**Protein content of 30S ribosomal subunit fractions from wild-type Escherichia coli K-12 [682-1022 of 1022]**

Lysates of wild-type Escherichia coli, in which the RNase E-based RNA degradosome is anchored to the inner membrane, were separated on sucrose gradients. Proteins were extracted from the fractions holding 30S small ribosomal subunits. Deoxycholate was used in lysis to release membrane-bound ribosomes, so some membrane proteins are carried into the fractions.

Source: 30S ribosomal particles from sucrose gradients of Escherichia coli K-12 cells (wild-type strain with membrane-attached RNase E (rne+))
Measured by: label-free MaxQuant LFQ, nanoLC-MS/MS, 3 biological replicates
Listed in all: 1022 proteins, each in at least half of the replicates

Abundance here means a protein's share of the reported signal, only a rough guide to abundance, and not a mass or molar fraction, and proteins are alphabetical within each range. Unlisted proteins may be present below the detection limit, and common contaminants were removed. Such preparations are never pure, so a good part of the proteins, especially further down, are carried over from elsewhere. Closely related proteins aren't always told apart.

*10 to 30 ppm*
acs [P27550]
ahr [P27250]
artI [P30859]
barA [P0AEC5]
carA [P0A6F1]
codA [P25524]
cspA [P0A9X9]
cspC [P0A9Y6]
csrA [P69913]
dnaJ [P08622]
dsbB [P0A6M2]
dusA [P32695]
dut [P06968]
eco [P23827]
emtA [P0C960]
exbD [P0ABV2]
fadR [P0A8V6]
fdx [P0A9R4]
ftsN [P29131]
gabD [P25526]
galM [P0A9C3]
gltB [P09831]
grxC [P0AC62]
hemE [P29680]
hybC [P0ACE0]
iscA [P0AAC8]
kbp [P0ADE6]
lgt [P60955]
lpoB [P0AB38]
lptC [P0ADV9]
lptD [P31554]
lptG [P0ADC6]
lpxA [P0A722]
manA [P00946]
manY [P69801]
mdoH [P62517]
mfd [P30958]
mglB [P0AEE5]
mlaB [P64602]
mltB [P41052]
mrp [P0AF08]
mscK [P77338]
nuoB [P0AFC7]
nuoI [P0AFD6]
orn [P0A784]
panD [P0A790]
pdxJ [P0A794]
plaP [P0AA47]
pncB [P18133]
pntB [P0AB67]
proC [P0A9L8]
pspA [P0AFM6]
purC [P0A7D7]
pxpC [P75745]
qorA [P28304]
rbsD [P04982]
rdgB [P52061]
rfbC [P37745]
ribA [P0A7I7]
ribB [P0A7J0]
ribD [P25539]
rlmE [P0C0R7]
rlmH [P0A8I8]
rlmJ [P37634]
rnd [P09155]
rpmF [P0A7N4]
rpoZ [P0A800]
rsmB [P36929]
rsmG [P0A6U5]
rsmH [P60390]
sodC [P0AGD1]
speE [P09158]
tamB [P39321]
tatC [P69423]
tatE [P0A843]
trhP [P76403]
tsaB [P76256]
tsaD [P05852]
uspA [P0AED0]
uvrD [P03018]
waaC [P24173]
wecE [P27833]
ybcJ [P0AAS7]
ycdY [P75915]
yfaY [P77808]
ygfB [P0A8C4]
yggS [P67080]
ygiM [P0ADT8]
ygiW [P0ADU5]
yjdM [P0AFJ1]
yjhR [P39369]

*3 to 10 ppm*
aas [P31119]
accA [P0ABD5]
accD [P0A9Q5]
acuI [P26646]
agp [P19926]
alaA [P0A959]
ampH [P0AD70]
apbE [P0AB85]
arcB [P0AEC3]
aroA [P0A6D3]
aroB [P07639]
aroG [P0AB91]
asmA [P28249]
bolA [P0ABE2]
cdd [P0ABF6]
chrR [P0AGE6]
cmoB [P76291]
cpoB [P45955]
cpxR [P0AE88]
csqR [P32144]
curA [P76113]
cysB [P0A9F3]
cysI [P17846]
dadA [P0A6J5]
dapE [P0AED7]
dcm [P0AED9]
ddlB [P07862]
dedD [P09549]
dnaA [P03004]
dnaE [P10443]
dsbC [P0AEG6]
elyC [P0AB01]
erpA [P0ACC3]
feoB [P33650]
folA [P0ABQ4]
folD [P24186]
frdB [P0AC47]
frmB [P51025]
frsA [P04335]
ftsA [P0ABH0]
fumA [P0AC33]
galE [P09147]
galK [P0A6T3]
glcB [P37330]
glgP [P0AC86]
glpT [P08194]
glpX [P0A9C9]
glsA1 [P77454]
gpmB [P0A7A2]
gpsA [P0A6S7]
greB [P30128]
guaC [P60560]
hdhA [P0AET8]
hemH [P23871]
hemY [P0ACB7]
hisJ [P0AEU0]
hscB [P0A6L9]
hsdM [P08957]
hslJ [P52644]
hxpB [P77247]
iscR [P0AGK8]
kdsC [P0ABZ4]
lapA [P0ACV4]
ldcC [P52095]
lptE [P0ADC1]
lptM [P0ADN6]
lsrF [P76143]
lysP [P25737]
lysR [P03030]
malE [P0AEX9]
mdtA [P76397]
metL [P00562]
minC [P18196]
minD [P0AEZ3]
minE [P0A734]
mltA [P0A935]
mnmE [P25522]
moaC [P0A738]
mog [P0AF03]
mprA [P0ACR9]
msrC [P76270]
msyB [P25738]
murB [P08373]
murD [P14900]
murF [P11880]
mutS [P23909]
nagA [P0AF18]
nagB [P0A759]
nagZ [P75949]
narY [P19318]
nuoE [P0AFD1]
pfkB [P06999]
pflA [P0A9N4]
phoP [P23836]
poxB [P07003]
ppiC [P0A9L5]
ppnP [P0C037]
prmA [P0A8T1]
proB [P0A7B5]
pstS [P0AG82]
pyrE [P0A7E3]
queD [P65870]
queF [Q46920]
raiA [P0AD49]
rbsK [P0A9J6]
rffG [P27830]
ribC [P0AFU8]
rlmB [P63177]
rlmD [P55135]
rlmL [P75864]
rlmM [P0ADR6]
rob [P0ACI0]
roxA [P27431]
rpe [P0AG07]
rraB [P0AF90]
rseP [P0AEH1]
rsgA [P39286]
rsmI [P67087]
selD [P16456]
slyX [P0A8R4]
speG [P0A951]
sthA [P27306]
tdk [P23331]
tehB [P25397]
tldD [P0AGG8]
tonB [P02929]
topB [P14294]
trhO [P24188]
trmD [P0A873]
tsr [P02942]
tyrR [P07604]
ubiK [Q46868]
udk [P0A8F4]
uspG [P39177]
uxaC [P0A8G3]
uxuA [P24215]
uxuB [P39160]
waaQ [P25742]
yaiI [P0A8D3]
yajL [Q46948]
ybdG [P0AAT4]
ybeL [P0AAT9]
ybgI [P0AFP6]
ybhA [P21829]
ybhB [P12994]
ybhG [P75777]
ycfH [P0AFQ7]
ycfP [P0A8E1]
ychN [P0AB52]
yciC [P21365]
yciO [P0AFR4]
yciY [A5A613]
ydbK [P52647]
yeaD [P39173]
yecA [P0AD05]
yecD [P0ADI7]
yeiR [P33030]
yejF [P33916]
yfcD [P65556]
yfcE [P67095]
yfcZ [P0AD33]
yfiH [P33644]
yggN [P0ADS9]
yggX [P0A8P3]
ygiC [P0ADT5]
yhbO [P45470]
yhjG [P37645]
yiaD [P37665]
yicH [P31433]
yidA [P0A8Y5]
yjaG [P32680]
yjcS [P32717]
ykfA [P75678]
yoaB [P0AEB7]
yoaE [P0AEC0]
yqfB [P67603]
ytfB [P39310]
zapA [P0ADS2]
zapD [P36680]

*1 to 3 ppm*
adhP [P39451]
ampC [P00811]
ansA [P0A962]
argT [P09551]
aroF [P00888]
asnA [P00963]
azoR [P41407]
cbpA [P36659]
cmoM [P36566]
der [P0A6P5]
dgcJ [P76237]
exuR [P0ACL2]
fecE [P15031]
fimC [P31697]
frdC [P0A8Q0]
hsdR [P08956]
lolE [P75958]
mdaB [P0AEY5]
mdlA [P77265]
metH [P13009]
mgsA [P0A731]
mipA [P0A908]
mppA [P77348]
msrA [P0A744]
nhaB [P0AFA7]
nuoA [P0AFC3]
oxyR [P0ACQ4]
purH [P15639]
queC [P77756]
ratA [P0AGL5]
rbsC [P0AGI1]
rlmA [P36999]
rluA [P0AA37]
slt [P0AGC3]
sufD [P77689]
thiL [P0AGG0]
tmk [P0A720]
tyrA [P07023]
ubiG [P17993]
ung [P12295]
ushA [P07024]
waaB [P27127]
wbbJ [P37750]
wecG [P27836]
xseA [P04994]
ydcF [P34209]
yeaG [P0ACY3]
yeeZ [P0AD12]
yehS [P33355]
ygiN [P0ADU2]
yieP [P31475]
ypfJ [P64429]
yqgE [P0A8W5]
yqjC [P42616]
yqjE [P64585]
yqjI [P64588]
zapB [P0AF36]

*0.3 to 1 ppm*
avtA [P09053]
galT [P09148]
ihfB [P0A6Y1]
murJ [P0AF16]
nupC [P0AFF2]
pncC [P0A6G3]
ptrA [P05458]
rsxG [P77285]
syd [P0A8U0]
yciK [P31808]

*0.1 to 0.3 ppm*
ampD [P13016]
gluQ [P27305]
yigL [P27848]

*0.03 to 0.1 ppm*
adeP [P31466]